## GH22160p (Dmel\CG5805) in Drosophila melanogaster

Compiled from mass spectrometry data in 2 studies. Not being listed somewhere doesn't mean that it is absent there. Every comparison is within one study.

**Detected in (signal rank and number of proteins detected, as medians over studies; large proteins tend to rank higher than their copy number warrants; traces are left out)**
* larva	no. 3100 of 5000 (1 study)
* prepupa	no. 4100 of 6900 (1 study)

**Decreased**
* P. entomophila infection (16 h) vs uninfected — dissected guts of adult female Drosophila melanogaster — 1.7-fold (n=5)